PSMB4, Proteasome subunit beta, Felis catus [A0ABI7Z798]

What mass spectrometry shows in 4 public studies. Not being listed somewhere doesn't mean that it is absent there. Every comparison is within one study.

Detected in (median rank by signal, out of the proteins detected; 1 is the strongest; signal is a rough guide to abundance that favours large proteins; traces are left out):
  brain [#600 of 1300 (1 study)]
  skeletal muscle [#820 of 2100 (1 study)]
  oocytes [#1100 of 3200 (1 study)]
  renal cortex [#1000 of 2600 (1 study)]
  renal medulla [#1000 of 2400 (1 study)]
  connective tissue [#890 of 1800 (1 study)]